FSD2 (fibronectin type III and SPRY domain containing 2), Sus scrofa [ENSSSCP00000001973]

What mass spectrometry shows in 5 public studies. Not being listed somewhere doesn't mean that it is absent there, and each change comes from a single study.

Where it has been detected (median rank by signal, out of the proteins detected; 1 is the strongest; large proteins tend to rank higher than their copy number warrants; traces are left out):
• fermented sausage (Sus scrofa with Lactococcus lactis) | no. 820 of 1900 (1 study)
• left atrium | no. 1600 of 5200 (1 study)
• skeletal muscle | no. 1200 of 3000 (1 study)
• right ventricle | no. 1700 of 5000 (1 study)
• right atrium | no. 1700 of 5200 (1 study)
• longissimus dorsi muscle | no. 1900 of 5100 (1 study)
• left ventricle | no. 1900 of 5000 (1 study)
• heart left ventricle | no. 2100 of 3500 (1 study)

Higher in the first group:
• 6 months vs 0 months old, large-body Lijiang pigs [longissimus dorsi muscle of large-body Lijiang pigs]: 3x (n=3)
• 6 months vs 0 months old, small-body Lijiang pigs [longissimus dorsi muscle of small-body Lijiang pigs]: 2.5x (n=3)

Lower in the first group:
• Duchenne muscular dystrophy model (DMD exon 52 deletion) vs wild type [skeletal muscle (tibialis cranialis) of 3.5-month-old pigs]: 1.7x (n=3)